# Staphylococcus aureus srrB, Sensor protein SrrB [Q2FY80]

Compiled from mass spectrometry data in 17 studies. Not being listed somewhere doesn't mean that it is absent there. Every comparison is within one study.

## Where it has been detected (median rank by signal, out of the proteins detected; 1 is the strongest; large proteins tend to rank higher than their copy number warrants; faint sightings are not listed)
- cultured cells: #660 of 1400 (14 studies, middle half 600 to 760)

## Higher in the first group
- pooled human serum (2 h) vs RPMI 1640 medium (2 h) [Staphylococcus aureus strain BPH2819 cultured cells]: 1.6x (n=6)
- A549 cell infection environment vs TSB medium [ciprofloxacin-resistant Staphylococcus aureus (strain NCTC 8325 background)]: 1.5x (n=3)
- A549 cell infection environment vs TSB medium [ciprofloxacin-sensitive Staphylococcus aureus (strain NCTC 8325 background)]: 1.5x (n=3)

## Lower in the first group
- crizotinib (0.5x MIC, 2 h) vs untreated [S. aureus Newman cultured in TSB]: 2.3x (n=3)
- monensin-resistant mutant 1 vs susceptible parent strain [Staphylococcus aureus USA300 JE2 strains grown in Mueller-Hinton broth]: 1.4x (n=2)
- 500 µM 2,2-dipyridyl (6 h) vs untreated [Staphylococcus aureus USA300 LAC wild-type cells grown in TSB]: 1.9x (n=3)

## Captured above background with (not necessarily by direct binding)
- ABP2 probe (5 uM) vs DMSO [activity-based probe pull-downs from Staphylococcus aureus cells]: 2.7x (n=3)